## rbsC (Membrane protein component of ABC ribose transporter), Pseudomonas aeruginosa

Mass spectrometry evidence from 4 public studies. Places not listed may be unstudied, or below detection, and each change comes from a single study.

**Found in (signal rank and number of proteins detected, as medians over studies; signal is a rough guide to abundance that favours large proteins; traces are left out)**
  cultured cells: no. 1700 of 3900 (3 studies, 1600 to 2300)

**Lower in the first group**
  Pseudomonas aeruginosa UCBPP-PA14 cells in MOPS minimal medium | nutrient-replete growth vs 48 h nitrogen starvation | 1.8× (n=4)
  Pseudomonas aeruginosa PAO1 cells | 10 µM D3 vs DMSO | 2× (n=4)